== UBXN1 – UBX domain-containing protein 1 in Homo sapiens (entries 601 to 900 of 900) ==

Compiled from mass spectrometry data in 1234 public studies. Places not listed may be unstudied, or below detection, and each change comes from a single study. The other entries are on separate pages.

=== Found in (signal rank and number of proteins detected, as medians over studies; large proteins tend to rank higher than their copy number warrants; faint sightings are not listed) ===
prostate cancer organoids  rank 2600 of 7100 (1 study)
sputum  rank 1400 of 2000 (1 study)
MCF7-TR cells  rank 1700 of 3100 (1 study)
monocyte-derived mature dendritic cells (Homo sapiens with Human alphaherpesvirus 2)  rank 1900 of 3900 (1 study)
primary hepatocytes  rank 2300 of 5400 (2 studies, 2200 to 2400)
iPSC-derived neural cells  rank 2900 of 8300 (1 study)
NCI-H1568 cells  rank 2700 of 7200 (1 study)
trigeminal ganglion  rank 1500 of 2300 (1 study)
bone marrow stromal stem cells  rank 1900 of 3700 (1 study)
parietal cortex  rank 1900 of 3700 (1 study)
SUM159PT cells  rank 2400 of 5600 (4 studies, 980 to 2900)
RPTEC/TERT1 cells  rank 1800 of 3300 (2 studies, 1600 to 2100)
pancreatic tumor  rank 2900 of 8200 (2 studies, 2500 to 3200)
MDA-MB-231-LM2 cells  rank 2400 of 5600 (1 study)
myospheres  rank 1600 of 2500 (1 study)
left ventricle  rank 2300 of 5000 (5 studies, 1300 to 2300)
pleura  rank 2400 of 5500 (1 study)
iPSC-derived microglia  rank 2200 of 4800 (4 studies, 920 to 2500)
naive pluripotent stem cells  rank 2100 of 4300 (1 study)
right ventricle myocardium  rank 1700 of 2600 (1 study)
HPDE cells  rank 1600 of 2500 (1 study)
myocardium  rank 1700 of 2800 (1 study)
mammary epithelial and breast cancer cell lines  rank 2100 of 4300 (1 study)
KYSE-270 cells  rank 3000 of 8300 (1 study)
bone marrow leukemic blasts  rank 1500 of 2200 (1 study)
pancreatic stroma  rank 2400 of 5300 (1 study)
induced hepatocytes  rank 2500 of 5900 (1 study)
kidney tubular epithelial cells  rank 3100 of 9200 (1 study)
OKF6/TERT1 cells  rank 2100 of 4100 (1 study)
NCI-H838 cells  rank 1800 of 3100 (1 study)
hepatic stellate cells  rank 2600 of 6400 (1 study)
mammary xenograft tumor (Homo sapiens with Mus musculus)  rank 3000 of 8100 (1 study)
intestinal organoid monolayers (Homo sapiens with microbial community)  rank 2600 of 6300 (1 study)
head and neck squamous cell carcinoma tumor  rank 3200 of 9200 (1 study)
hTERT-BJ-5ta fibroblasts  rank 1600 of 2300 (1 study)
ARPE-19 cells  rank 2700 of 6600 (2 studies, 1400 to 3900)
GP2d cells  rank 2600 of 6200 (1 study)
cytotrophoblast progenitor cells  rank 1800 of 2900 (1 study)
pericytes  rank 2700 of 6500 (1 study)
HLE-B3 cells  rank 2300 of 4600 (1 study)
HaCaT cells (Homo sapiens with Human alphaherpesvirus 1)  rank 2500 of 5800 (1 study)
midbrain organoids  rank 2200 of 4400 (2 studies, 1300 to 3200)
breast  rank 2700 of 6600 (2 studies)
temporal cortex  rank 2500 of 5300 (1 study)
2-cell embryo  rank 2600 of 6100 (1 study)
colorectal tumor  rank 2200 of 4000 (5 studies, 980 to 2800)
hepatic progenitor cells  rank 2000 of 3400 (1 study)
hippocampal graft (Homo sapiens with Mus musculus)  rank 3000 of 7600 (1 study)
exocrine pancreas  rank 2600 of 5800 (2 studies, 2500 to 2700)
blood neutrophils  rank 2200 of 4100 (5 studies, 2000 to 2600)
HPAC cells  rank 1700 of 2400 (3 studies, 1200 to 1800)
pancreas  rank 2700 of 6200 (3 studies, 1900 to 3100)
pancreatic islets  rank 2300 of 4700 (3 studies, 1300 to 2800)
prefrontal cortex  rank 3200 of 8500 (1 study)
LOUCY cells  rank 2100 of 3600 (1 study)
mature monocyte-derived dendritic cells  rank 2100 of 3800 (1 study)
mitral valve  rank 1900 of 3000 (1 study)
MCF7 and T47D cells  rank 3000 of 7400 (1 study)
hepatocytes  rank 2300 of 4300 (4 studies, 2100 to 2600)
Calu-3 cells  rank 3000 of 7400 (2 studies, 2700 to 3300)
diffuse intrinsic pontine glioma cells  rank 2000 of 3300 (1 study)
jejunal enterocytes  rank 2700 of 6200 (1 study)
frontal cortex  rank 2200 of 3900 (4 studies, 1700 to 2800)
CD4+CCR6+ T cells  rank 2500 of 5000 (1 study)
glioblastoma stem cells  rank 2000 of 3400 (1 study)
hippocampus  rank 2400 of 4800 (3 studies, 1400 to 3200)
retinal pigment epithelium  rank 3000 of 7100 (1 study)
KMS-34 cells  rank 2400 of 4700 (1 study)
OMM2.3 cells  rank 2000 of 3300 (1 study)
exocrine pancreas parenchyma  rank 2700 of 5900 (1 study)
peripheral blood AML blasts  rank 2600 of 5500 (1 study)
bladder cancer cell lines  rank 2500 of 4900 (1 study)
brainstem  rank 2300 of 4000 (1 study)
CuFi-5 cells  rank 2200 of 3700 (1 study)
kidney cortex  rank 2000 of 3100 (3 studies, 410 to 2700)
SW480 and SW620 cells  rank 2200 of 3700 (1 study)
GSC456 glioblastoma stem cells  rank 3000 of 7000 (1 study)
OCI-Ly1 cells  rank 3200 of 7900 (1 study)
skin-derived mast cells  rank 2300 of 4100 (1 study)
paraganglioma  rank 2100 of 3500 (1 study)
patient-derived glioblastoma cells  rank 2300 of 4100 (1 study)
low-density neutrophils  rank 2000 of 3100 (1 study)
skin mast cells  rank 2000 of 2900 (1 study)
olfactory mucosa  rank 2100 of 3300 (1 study)
monocyte-derived mature dendritic cells (Homo sapiens with Human alphaherpesvirus 1)  rank 2300 of 3900 (1 study)
PEO1 cells  rank 2900 of 6300 (1 study)
hepatocyte spheroids  rank 2200 of 3400 (2 studies, 1800 to 2500)
valve interstitial cells  rank 3200 of 7600 (1 study)
astrocytes  rank 2600 of 4800 (2 studies, 2000 to 3200)
synovial membrane  rank 3100 of 7000 (1 study)
stem cell-derived cardiomyocyte aggregates  rank 2300 of 4000 (1 study)
adipose tissue mast cells  rank 2000 of 3000 (1 study)
TIG-3 cells  rank 3100 of 6700 (1 study)
monocyte-derived mature dendritic cells  rank 2300 of 3900 (1 study)
CHME3 cells  rank 2300 of 3800 (1 study)
nasal mucosa  rank 2400 of 4000 (1 study)
prostate tumor orthograft (Homo sapiens with Mus musculus)  rank 2100 of 3000 (1 study)
astrocytes (Homo sapiens with Severe acute respiratory syndrome coronavirus 2)  rank 2800 of 5600 (1 study)
HFFF-TERT fibroblasts  rank 3200 of 6900 (2 studies, 2600 to 3700)
CD4+ CAR-T cells  rank 2700 of 5100 (1 study)
451Lu cells  rank 2400 of 4000 (1 study)
ovarian carcinoma  rank 2500 of 4400 (1 study)
HCCLM3 cells  rank 2900 of 5800 (1 study)
hepatocyte-like cells  rank 2200 of 3300 (1 study)
Expi293F cells  rank 2300 of 3400 (1 study)
SCC-25 cells  rank 2200 of 3300 (1 study)
AML blasts  rank 2900 of 5800 (2 studies, 1700 to 4200)
HepAD38 cells  rank 2600 of 4400 (1 study)
HFFF-TERT fibroblasts (Homo sapiens with Vaccinia virus)  rank 3200 of 6900 (2 studies, 2700 to 3800)
A549-hACE2 cells (Homo sapiens with Severe acute respiratory syndrome coronavirus 2)  rank 3200 of 6700 (1 study)
right atrial appendage  rank 2500 of 3900 (1 study)
intermediate monocytes  rank 2500 of 4100 (1 study)
MEL202 R625G-DEG cells  rank 3500 of 7900 (1 study)
A549-hACE2 cells  rank 3200 of 6700 (1 study)
ovarian clear cell carcinoma cells  rank 3100 of 6100 (1 study)
craniopharyngioma  rank 2400 of 3600 (1 study)
D283 Med cells  rank 3900 of 9600 (1 study)
sperm  rank 3200 of 6300 (2 studies, 1900 to 4400)
differentiated neural progenitor cells  rank 3100 of 5900 (1 study)
VCaP cells  rank 3200 of 6300 (2 studies, 2800 to 3600)
embryoid bodies  rank 3400 of 7200 (1 study)
QH cells  rank 2400 of 3500 (1 study)
urothelial tumoroids  rank 2500 of 3800 (1 study)
liver  rank 2900 of 4900 (13 studies, middle half 2400 to 3100)
astrocytes (Homo sapiens with Human immunodeficiency virus 1 with Severe acute respiratory syndrome coronavirus 2)  rank 3100 of 5600 (1 study)
cultured breast cell line  rank 3400 of 6900 (1 study)
SK-HEP-1 cells  rank 2500 of 3600 (1 study)
HSMM-C3 cells  rank 2700 of 4100 (1 study)
IMR-90 cells  rank 3700 of 7500 (1 study)
vertebra bone marrow  rank 3200 of 5400 (1 study)
ERα-CALUX cells  rank 3000 of 4700 (1 study)
skull bone marrow  rank 2900 of 4300 (1 study)
RH36 cells  rank 2900 of 4300 (1 study)
patient-derived tumoroids  rank 3700 of 6600 (1 study)
skin tumor  rank 3700 of 6500 (1 study)
germinal vesicle oocytes  rank 3700 of 6000 (1 study)
fibroblasts (Homo sapiens with Human betaherpesvirus 5)  rank 4000 of 6900 (1 study)
pelvis bone marrow  rank 3600 of 5500 (1 study)
thoracic aorta  rank 4400 of 6800 (1 study)
cervical squamous cell carcinoma cells  rank 4200 of 6300 (1 study)

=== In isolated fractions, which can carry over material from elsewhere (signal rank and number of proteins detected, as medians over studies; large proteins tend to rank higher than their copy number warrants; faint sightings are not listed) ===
DOK cells, migrasomes  rank 190 of 2300 (1 study)
HEK293F cells, cytoplasm  rank 470 of 5700 (1 study)
naive pluripotent stem cells, chromatin  rank 640 of 5600 (1 study)
neuroblastoma xenograft, plasma membrane  rank 660 of 4400 (1 study)
BLaER1 cells, chromatin  rank 740 of 4800 (1 study)
brain white matter, myelin  rank 750 of 4600 (1 study)
MDA-MB-231 cells, cytosol  rank 800 of 4200 (1 study)
hippocampus, RIPA buffer extract  rank 910 of 4200 (1 study)
foreskin fibroblasts, cytoplasm  rank 1100 of 5900 (1 study)
HEK293F cells, cytosol  rank 800 of 2900 (1 study)
fetal cortex cerebroids, cellular CHAPS-soluble fraction  rank 800 of 2700 (1 study)
HEK293 cells, cytosol  rank 910 of 3500 (1 study)
hippocampus, lysis buffer extract  rank 1000 of 4300 (1 study)
16HBE14o- cells, microvesicles  rank 980 of 3800 (1 study)
Huh7 cells, cytoplasm  rank 1200 of 5700 (1 study)
SW480 cells, culture medium  rank 1100 of 5100 (1 study)
NB-EBC1 cells, plasma membrane  rank 1100 of 5000 (1 study)
HCT116 cells, cytoplasm  rank 940 of 3200 (1 study)
16HBE14o- cells, microvesicles (Homo sapiens with Mycobacteroides abscessus)  rank 1100 of 4500 (1 study)
HEK293F cells, nucleus  rank 1200 of 5100 (1 study)
fibroblasts, cytosol (Homo sapiens with Murine respirovirus)  rank 1500 of 5900 (1 study)
fibroblasts, cytosol  rank 1500 of 6100 (1 study)
NBL-S cells, plasma membrane  rank 1400 of 4800 (1 study)
Jurkat cells, extracellular vesicles  rank 1300 of 4600 (1 study)
K562 cells, NP-40-soluble fraction  rank 1600 of 5400 (1 study)
NGP cells, plasma membrane  rank 1600 of 5500 (1 study)
HEK293 cells, mitochondria  rank 2000 of 7000 (2 studies, 1900 to 2000)
engineered vascular tissue, soluble extract  rank 2300 of 8100 (1 study)
engineered vascular tissue, ECM-enriched extract (guanidine)  rank 2300 of 7800 (1 study)

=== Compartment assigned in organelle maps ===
cytosol  U2OS cells, NCI-H2009 cells, HEK293 cells, SGBS adipocytes, SGBS preadipocytes, THP-1 cells, iPSC-CMs, CFBE41o- cells, A549 cells

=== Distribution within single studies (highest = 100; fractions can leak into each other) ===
haematopoietic and lymphoid cancer cell lines 100, autonomic ganglia cancer cell lines 70, lung cancer cell lines 50, large intestine cancer cell lines 48, down to biliary tract cancer cell lines 23
neural progenitor cells 100, induced pluripotent stem cells 55, cortical neurons 39
liver sinusoidal endothelial cells 100, Kupffer cells 38, hepatic stellate cells 33, hepatocytes 9
MM1 cells 100, SD-1 cells 99, SKM-1 cells 98, PLB-985 cells 88, down to KG-1 cells 43
TT cells 100, COR-L24 cells 83, SU.86.86 cells 49, KYSE-270 cells 38
HFE cells 100, NUGC cells 48
SK-N-AS cells 100, HEK293T cells 63, CAL-33 cells 61, Jurkat cells 36
HLE cells 100, PLC/PRF/5 cells 92, HLF cells 91, Hep3B cells 88, down to HuH-6 cells 37
SK-MEL-147 cells 100, K562 cells 93, NCI-H1975 cells 84, BLM cells 73, down to NCI-H2030 cells 50
PANC-1 cells 100, SW1990 cells 75, AsPC-1 cells 65, Panc 10.05 cells 59, down to MIA PaCa-2 cells 28
PH5CH-LTm cells 100, PH5CM-LTb1 cells 92, HLE cells 85, PLC/PRF/5 cells 79, down to Huh-6 cells 32
NCI-H23 cells culture medium 100, NCI-H1975 cells culture medium 60, NCI-H1437 cells culture medium 44
fractions of neural stem cells: whole 100, cytosol 91, nucleus 32
BT-549 cells 100, MDA-MB-231 cells 83, MCF10A cells 48
fractions of HEK293T cells: microsomes 100, whole 50, REEP5-positive ER membrane vesicles 29

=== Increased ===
PeS-9 (4 µM, 48 h) vs DMSO vehicle — human 22Rv1 prostate cancer cells — 1.7x (n=3)
SARS-CoV-2 infection vs mock — primary human brain astrocytes cultured from healthy cortical tissue — 1.3x (n=3)
BT-549 triple-negative breast cancer cells vs non-tumorigenic MCF-10A cells — human BT-549 breast cancer cells vs human MCF-10A breast epithelial cells — 2.1x (n=9)
48 h after BCR stimulation vs before stimulation — primary chronic lymphocytic leukemia B cells from peripheral blood of patients, cultured ex vivo — 1.6x (n=6)
FBL knockdown vs scrambled control, 96 h — cultured human cells — 1.4x (n=3)
heat shock vs control — crude chromatin fraction of human HEK293 cells — 4.6x (n=3)
heat shock followed by recovery vs control — crude chromatin fraction of human HEK293 cells — 3.9x (n=3)
Httex1 72Q vs Httex1 16Q — urea-soluble insoluble fraction of human HEK293 cells transfected with huntingtin exon 1 constructs — 6.5x (n=3)
Httex1 72Q-GFP vs GFP alone — urea-soluble insoluble fraction of human HEK293 cells transfected with huntingtin exon 1 constructs — 27x (n=3)
HNF4A DNA-binding domain deletion vs wild type, at day 16 — immature hepatocytes (day 16 of differentiation) derived from human embryonic stem cells — 1.7x (n=4)
PSTK knockout vs wild type, both treated with BSO — human HT-1080 cells — 1.8x (n=5)
25 µM mitragynine (24 h) vs DMSO vehicle — human HT-29 colorectal adenocarcinoma cells — 1.9x (n=5)
day 7 vs day 0 of differentiation — human imBMEP-A immortalized bone marrow erythroid progenitor cells — 2.2x (n=8)
day 8 vs day 0 of neuronal differentiation — H9 human embryonic stem cells differentiating into induced neurons by NGN2 induction — 1.5x (n=2)
day 10 vs day 0 of neuronal differentiation — H9 human embryonic stem cells differentiating into induced neurons by NGN2 induction — 1.6x (n=2)
day 12 vs day 0 of neuronal differentiation — H9 human embryonic stem cells differentiating into induced neurons by NGN2 induction — 1.5x (n=2)
iPSC 201B7 vs parental dermal fibroblasts — human induced pluripotent stem cells 201B7 vs human dermal fibroblasts HDF1388 in culture — 14x (n=3)
chronic BRAF-inhibitor resistant vs parental, both DMSO-treated — human K029A melanoma cells — 1.7x (n=3)
ATP6V1E1 knockdown vs non-targeting control — lysosomes isolated by Lyso-IP from human K562 CRISPRi cells (total lysosomal extract) — 1.7x (n=3)
hepatocellular carcinoma tumor vs adjacent non-tumor tissue — liver tissue from patients with hepatocellular carcinoma — 1.5x (n=124)
hepatocellular carcinoma vs intrahepatic cholangiocarcinoma on normal liver — fresh-frozen tumour tissue from patients with liver or bile duct cancers — 3.1x (n=6)
lymphocyte-rich hepatocellular carcinoma vs adjacent normal tissue — formalin-fixed paraffin-embedded liver tissue from patients with hepatocellular carcinoma — 1.8x (n=13)
MDA-MB-231 triple-negative breast cancer cells vs non-tumorigenic MCF-10A cells — human MDA-MB-231 breast cancer cells vs human MCF-10A breast epithelial cells — 1.7x (n=9)
formalin-fixed paraffin-embedded vs fresh frozen preservation — WHO grade I meningioma tumour tissue from patients — 1.6x (n=8)
neural progenitor cells vs pluripotent stem cells — neural progenitor cells differentiated from human induced pluripotent stem cells vs human induced pluripotent stem cells — 1.8x (n=6)
acinar cell carcinoma vs normal — formalin-fixed paraffin-embedded pancreas tissue from people — 1.8x (n=9)
pancreatoblastoma vs normal — formalin-fixed paraffin-embedded pancreas tissue from people — 2.3x (n=9)
pancreatic ductal adenocarcinoma vs normal — formalin-fixed paraffin-embedded pancreas tissue from people — 2.7x (n=9)
5 uM brequinar (7 days) vs DMSO — human PaTu-8902 pancreatic cancer cells — 1.4x (n=3)
rosiglitazone vs DMSO (4 days) — in vitro differentiated human SGBS adipocytes — 1.8x (n=4)
10 µM TBBPS vs DMSO (4 days) — in vitro differentiated human SGBS adipocytes — 1.7x (n=4)
rosiglitazone vs DMSO (8 days) — in vitro differentiated human SGBS adipocytes — 2x (n=3)
10 µM TBBPS vs DMSO (8 days) — in vitro differentiated human SGBS adipocytes — 2x (n=4)
10 µM TCBPS vs DMSO (8 days) — in vitro differentiated human SGBS adipocytes — 1.6x (n=4)
500 nM decitabine vs untreated — human SKOV3-IP1 ovarian cancer cells — 2x (n=3)
reconditioning with whole blood vs decellularized — tissue-engineered human veins — 2.3x (n=15)

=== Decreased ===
22Rv1 prostate cancer cells vs benign RWPE-1 cells, both in MEM — human 22Rv1 prostate cancer cells vs human RWPE-1 benign prostate epithelial cells — 1.6x (n=3)
neurons vs neural progenitor cells — cortical neurons differentiated from human induced pluripotent stem cells vs neural progenitor cells differentiated from human induced pluripotent stem cells — 2.6x (n=6)
cortical organoids (IDMA medium) vs undifferentiated iPSCs — 10-week cortical organoids differentiated from human induced pluripotent stem cells vs human induced pluripotent stem cells (UCLiOO017-A-1 line) — 1.6x (n=3)
cortical organoids (BrainPhys medium) vs undifferentiated iPSCs — 10-week cortical organoids differentiated from human induced pluripotent stem cells vs human induced pluripotent stem cells (UCLiOO017-A-1 line) — 3x (n=3)
CSC-enriched spheroids in serum-free 3D culture vs adherent parental cells in serum-containing medium — human HCT116 colorectal cancer cells — 1.9x (n=3)
narciclasine (24 h) vs DMSO — human HMC3 microglial cells — 1.7x (n=3)
Torin2 (24 h) vs DMSO — human HMC3 microglial cells — 1.6x (n=3)
induced hepatocytes vs iPSCs, both control — induced hepatocytes differentiated from human iPSCs in culture vs human induced pluripotent stem cells — 1.6x (n=5)
aneurysm tissue without thrombus vs control aorta — infrarenal abdominal aorta tissue from human adults — 2.5x (n=5)
day 7 of differentiation vs day 0 iPSCs — human Ff-I01 iPSCs differentiated into hepatocyte-like cells in 2D culture — 1.6x (n=3)
day 9 of differentiation vs day 0 iPSCs — human Ff-I01 iPSCs differentiated into hepatocyte-like cells in 2D culture — 1.5x (n=3)
day 11 of differentiation vs day 0 iPSCs — human Ff-I01 iPSCs differentiated into hepatocyte-like cells in 2D culture — 1.7x (n=3)
day 13 of differentiation vs day 0 iPSCs — human Ff-I01 iPSCs differentiated into hepatocyte-like cells in 2D culture — 2.2x (n=3); this study has 2 more such comparisons
lung adenocarcinoma vs matched adjacent normal lung — surgically resected lung tissue from lung adenocarcinoma patients — 2.8x (n=22)
co-culture with neural progenitor cells vs spheroids alone — human MCF-7 breast cancer cells FACS-sorted from 3D spheroids — 1.6x (n=4)
palbociclib (7 days) vs DMSO, in serum-containing medium — human MDA-MB-231 breast cancer cells — 1.5x (n=2)
day 18 vs day 0 of neuronal induction, 2D culture — human ReNcell neural stem cells differentiated into neurons — 1.4x (n=2)
retinoic acid in 10% FBS for 6 days vs undifferentiated — human SH-SY5Y neuroblastoma cells — 1.6x (n=3)
7 days after wounding vs 1 day after wounding — full-thickness skin biopsies from leg wounds of healthy older adults — 1.4x (n=14)
FB23-2 (8 µM, 24 h) vs DMSO — patient-derived SU-DIPGXIII diffuse midline glioma cells — 2.1x (n=3)
MZ1-resistant vs parental — human SUM159 breast cancer cells — 1.9x (n=4)
TNF plus cycloheximide (24 h) vs before treatment — culture supernatant of human THP-1 cells — 2.9x (n=4)
MVA infection with cytosine arabinoside (12 h) vs mock-infected (12 h) — PMA-differentiated human THP-1 macrophages — 1.3x (n=2)

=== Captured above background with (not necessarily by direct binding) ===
FLAG-AK2 pull-down vs empty vector pull-down, both SDA crosslinked in cells — anti-FLAG pull-downs from human 293 cells transfected with FLAG-AK2 vs anti-FLAG pull-downs from human 293 cells transfected with empty vector — 2.1x (n=3)
APEX-KCNK3 pull-down vs YFP or empty-vector control — streptavidin pull-downs of biotinylated proteins from human cells expressing APEX constructs — quantified only in APEX-KCNK3 (n=3)
ATP5A pull-down vs mitochondrial-targeted control, empty vector, DMSO — streptavidin pull-downs of mitochondrial fractions from human cultured cells expressing TurboID (BF) fusions — 2.2x (n=3)
MOF WT pull-down vs empty vector — anti-HA pull-downs from human HEK293F cells transfected with MOF constructs — quantified only in MOF WT (n=3)
TwinStrep-AMPK alpha1 pull-down vs vector control pull-down — Strep affinity pull-downs from human HEK293T cells — 5.5x (n=3)
HA-ACKR3 pull-down vs empty plasmid mock pull-down — anti-HA pull-downs from human HEK293T cells transiently transfected with plasmid — 8.6x (n=3)
mature ISG15 bait vs eDHFR bait, both with interferon-α for 24 h — anti-FLAG Virotrap particle pull-downs from human HEK293T cells — 8.2x (n=4)
non-conjugatable ISG15 bait vs eDHFR bait, both with interferon-α for 24 h — anti-FLAG Virotrap particle pull-downs from human HEK293T cells — 6.3x (n=4)
ISG15 precursor bait vs eDHFR bait, both with interferon-α for 24 h — anti-FLAG Virotrap particle pull-downs from human HEK293T cells — 7.2x (n=4)
ALFA-calnexin pull-down vs empty vector pull-down — anti-ALFA pull-downs from human HEK293T CNX knockout cells — quantified only in ALFA-CNX (n=3)
ARL6IP1 homodimer (V1-ARL6IP1/V2-ARL6IP1) pull-down vs Venus control — GFP-Trap pull-downs from human HEK293T cells transiently expressing split-Venus constructs — 3x (n=3)
APEX2-HspB2 with equimolar HspB3 vs APEX2-NLS control — streptavidin pull-downs of biotinylated proteins from human HEK293T cells — 2.6x (n=2)
UBXN6 full-length pull-down vs eDHFR control — Virotrap particle anti-FLAG pull-downs from human HEK293T cells — quantified only in UBXN6 full-length (n=3)
ZFAND1 N-terminal proteoform pull-down vs eDHFR control — Virotrap particle anti-FLAG pull-downs from human HEK293T cells — quantified only in ZFAND1 proteoform (n=3)
GPER1-APEX2 proximity labelling vs APEX2-NES control — streptavidin pull-downs of biotinylated proteins from human HEK293T cells transiently expressing APEX2 fusion proteins — 2.4x (n=3)
Af1521 beads vs empty beads, with macrodomain 1 mutant PARP14 expressed — Af1521 macrodomain pull-downs from human HEK293T cells expressing YFP-PARP14 vs empty control-bead pull-downs from human HEK293T cells expressing YFP-PARP14 — 2.1x (n=5, technical repeats)
Flag-p62 pull-down vs empty vector pull-down — anti-Flag pull-downs from human HEK293T cells — 9.6x (n=3)
BBS4-GFP pull-down vs GFP alone — anti-GFP pull-downs from human HEK293T cells transfected with GFP constructs — quantified only in BBS4 bait (n=4)
BBS6-GFP pull-down vs GFP alone — anti-GFP pull-downs from human HEK293T cells transfected with GFP constructs — quantified only in BBS6 bait (n=4)
NUDT5 Y74F-3xFlag pull-down vs untagged control pull-down — anti-FLAG pull-downs from human HEK293T cells — 2.1x (n=3, technical repeats)
HA-tagged VCP pull-down vs empty-vector control pull-down, mock-infected — anti-HA pull-downs from human Huh7.5 hepatoma cells — quantified only in VCP mock (n=5)
PPP1CB-ALK pull-down vs empty vector pull-down — affinity purifications from immortalized normal human astrocytes — 2.4x (n=3)

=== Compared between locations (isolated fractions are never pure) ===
nucleus vs cytosol, resting cells — Homo sapiens CD4+ T cells — 3.7x lower (n=3)
membrane/organelle fraction vs cytosol, resting cells — Homo sapiens CD4+ T cells — 2.8x lower (n=3)
isolated cerebral vessels vs bulk cortical tissue — cortical brain tissue of healthy adult humans — 3.5x lower (n=4)
nucleus vs cytoplasm in mock-infected cells — Homo sapiens cultured cells — 6.5x lower (n=4)
fibroblastic foci vs IPF alveoli — laser-capture microdissected formalin-fixed lung tissue from humans — 2.9x lower (n=12)
nuclear vs cytoplasmic fraction, mock-infected — Homo sapiens foreskin fibroblasts — 15x lower (n=3)
nuclear fraction vs cytoplasmic fraction — Homo sapiens HEK293F cells — 2.7x lower (n=4)
microsomes vs cell lysate — human HEK293T cells expressing cleavable epitope-tagged REEP5 — 2x higher (n=3)
hepatic stellate cells vs hepatocytes — Homo sapiens — 3.6x higher (n=3)
HepG2 cells vs PH5CH hepatocytes — Homo sapiens — 1.8x lower (n=3)
HT-29 cells vs iPSCs — Homo sapiens — 1.7x higher (n=3)
HUVECs vs iPSCs — Homo sapiens — 2.5x higher (n=3)
liver sinusoidal endothelial cells vs hepatocytes — Homo sapiens — 11x higher (n=3)
nucleus vs whole cell input — human neural stem cells — 2.9x lower (n=4)
nucleus vs cytosol — human neural stem cells — 2.8x lower (n=4)
stroma vs tumor epithelium — Homo sapiens — 2.4x higher (n=15)
SCC-25 cells vs HSC-6 cells — Homo sapiens — 3.7x lower (n=3)
small extracellular vesicles vs cell lysate — human SW480 colorectal cancer cells — quantified only in SW480 lysate (n=3)
small membrane-bound remnants vs cell lysate — human SW480 colorectal cancer cells — quantified only in SW480 lysate (n=3)
small membrane-bound remnants vs cell lysate — human SW620 colorectal cancer cells — quantified only in SW620 lysate (n=3)
whole adipose tissue vs stromal vascular fraction — Homo sapiens — 1.6x higher (n=7)

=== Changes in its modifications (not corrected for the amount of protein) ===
S132 phosphorylation (Q04323): 10% serum (10 min) vs untreated — human HaCaT cells — 4.3x higher (n=4)
S199 phosphorylation (Q04323): CRP-XL (10 µg/ml, 5 min) vs resting — washed blood platelets from healthy adult volunteers — 1.6x higher (n=5)
S199 phosphorylation (Q04323): 10% serum (10 min) vs untreated — human MIA PaCa-2 cells — 5.9x higher (n=4)
S199 and/or S200 and/or T207 phosphorylation (Q04323): 2 µM rosiglitazone vs solvent control — differentiated human SGBS adipocytes at day 12 — 1.8x higher (n=4)
S200 phosphorylation (Q04323): 10% serum (10 min) vs untreated — human cardiac myocytes (HCM) in culture — 1.6x higher (n=4)
S200 phosphorylation (Q04323): MRTX1257 (24 h) vs DMSO — human MIA PaCa-2 pancreatic cancer cells — 1.5x lower (n=4)
S200 phosphorylation (Q04323): z-VAD-FMK added to carfilzomib vs carfilzomib alone — human MM.1S multiple myeloma cells — 2.2x higher (n=3)
S200 phosphorylation (Q04323): LB-100 (4 µM, 12 h) vs untreated — human SW-480 colorectal adenocarcinoma cells — 1.7x higher (n=4)
S200 phosphorylation (Q04323): lipid-tethered Siglec-9 glycopolypeptide vs vehicle, both with LPS for 5 min — CMAS knockout THP-1 macrophages stimulated with LPS — 1.7x higher (n=3)
S270 phosphorylation (Q04323): trametinib (1 µM, 2 h) vs DMSO — human WM239a melanoma cells stably expressing BRAF V600E — 2.6x lower (n=4)
Y242 phosphotyrosine (Q04323): BTK L528W vs wild-type BTK, both DMSO-treated — human TMD8 lymphoma cells expressing BTK — 1.5x lower (n=2)
Y242 phosphotyrosine (Q04323): pirtobrutinib vs DMSO in wild-type BTK cells — human TMD8 lymphoma cells expressing BTK — 2x lower (n=2)
Y242 phosphotyrosine (Q04323): pirtobrutinib vs DMSO in BTK L528W cells — human TMD8 lymphoma cells expressing BTK — 2.2x lower (n=3)